Rho GTPase-activating protein 21 (Arhgap21), Rattus norvegicus

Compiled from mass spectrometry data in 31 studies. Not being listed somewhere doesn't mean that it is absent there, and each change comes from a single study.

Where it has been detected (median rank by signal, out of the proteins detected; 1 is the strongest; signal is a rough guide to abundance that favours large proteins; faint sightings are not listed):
medial prefrontal cortex; no. 1300 of 4500 (1 study)
spermatids; no. 1300 of 4200 (1 study)
frontal cortex; no. 1800 of 5800 (2 studies, 1000 to 2600)
Sertoli cells; no. 1600 of 4400 (1 study)
medial amygdala; no. 1700 of 4500 (1 study)
hippocampus; no. 2000 of 5200 (6 studies, 730 to 3300)
nucleus accumbens; no. 2200 of 5900 (2 studies, 1500 to 2900)
spermatocytes; no. 1900 of 4300 (1 study)
cerebellum molecular layer; no. 2100 of 5100 (1 study)
spinal cord; no. 2600 of 6700 (2 studies, 2000 to 3200)
neurointermediate lobe of pituitary; no. 2700 of 7400 (2 studies, 2300 to 3100)
heart; no. 2700 of 6400 (3 studies, 1100 to 2900)
cardiomyocytes; no. 2500 of 5500 (1 study)
cerebral cortex; no. 2200 of 3900 (1 study)
heart left ventricle; no. 2200 of 3600 (2 studies, 2100 to 2300)
cerebellar white matter; no. 2700 of 4900 (1 study)
cortical neurons; no. 2800 of 4700 (1 study)
cultured neuronal cells; no. 3600 of 6300 (1 study)
left atrium; no. 3700 of 5600 (1 study)
right atrium; no. 3700 of 5700 (1 study)
right ventricle; no. 3700 of 5300 (1 study)
INS-1E cells; no. 5100 of 10000 (1 study)
kidney; no. 5000 of 7600 (2 studies, 4500 to 5500)

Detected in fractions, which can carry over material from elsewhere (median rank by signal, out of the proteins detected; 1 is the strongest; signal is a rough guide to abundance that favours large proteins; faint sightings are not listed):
frontal cortex, synaptosomes; no. 660 of 6700 (1 study)
INS-1E cells, nucleus; no. 1600 of 9300 (1 study)

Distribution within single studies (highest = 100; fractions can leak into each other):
fractions of INS-1E cells: nucleus 100, membranes 15, whole 13, cytoplasm 8

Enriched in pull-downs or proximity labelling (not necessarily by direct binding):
wild-type 14-3-3 pull-down vs K49E mutant 14-3-3 pull-down, both with vehicle [GST-14-3-3 epsilon pull-downs from cortical neuron lysate of embryonic rats]: 25-fold (n=3)
full-length NF186-BirA* vs NF186ΔFIGQY-BirA* pull-down [streptavidin pull-downs from cultured rat hippocampal neurons expressing NF186-BirA* chimeras]: quantified only in NF186-BirA* (n=3)

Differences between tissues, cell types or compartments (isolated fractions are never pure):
cytoplasm vs total lysate [Rattus norvegicus INS-1E cells]: 2.2-fold lower (n=3)
nucleus vs total lysate [Rattus norvegicus INS-1E cells]: 7.2-fold higher (n=3)

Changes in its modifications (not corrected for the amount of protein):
S260 phosphorylation (F1LXQ7): myocardial hypertrophy and fibrosis model vs control [rat cardiac cells in an in vitro model of myocardial hypertrophy and fibrosis]: 1.6-fold lower (n=3)